NSE3 (Non-structural maintenance of chromosome element 3), Saccharomyces cerevisiae

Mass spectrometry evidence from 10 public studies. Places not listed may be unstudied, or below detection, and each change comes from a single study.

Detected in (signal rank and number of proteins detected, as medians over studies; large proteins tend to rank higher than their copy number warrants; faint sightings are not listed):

  cultured cells; rank 2500 of 3900 (6 studies, 870 to 2800)

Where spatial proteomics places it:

  nucleus; yeast cells

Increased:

  2 h recovery vs YPE growth, wild type, in Saccharomyces cerevisiae cells: 1.6× (n=3)

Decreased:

  desiccated and rehydrated soluble fraction vs total lysate, in clarified lysate of Saccharomyces cerevisiae BY4742 cells from log-phase culture: 1.8× (n=3)

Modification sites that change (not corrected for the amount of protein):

  S41 phosphorylation (Q05541): rapamycin for 1 h vs untreated, in npr1 deletion cells, in Saccharomyces cerevisiae cells grown in synthetic dextrose complete medium: 1.5× lower (n=3)